Title: T-complex protein 1 subunit delta, putative (PBANKA_1134100) in Plasmodium berghei

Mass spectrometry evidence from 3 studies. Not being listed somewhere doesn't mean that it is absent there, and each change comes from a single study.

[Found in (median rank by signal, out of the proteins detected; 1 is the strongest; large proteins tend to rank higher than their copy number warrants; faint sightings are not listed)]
  zygotes [no. 96 of 1200 (1 study)]
  schizonts [no. 1200 of 1800 (1 study)]
  salivary gland (Anopheles gambiae with Plasmodium berghei) [no. 1800 of 3000 (1 study)]

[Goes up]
  salivary glands of adult female Anopheles gambiae mosquitoes; Plasmodium berghei infection vs uninfected: quantified only in P. berghei infected (n=3)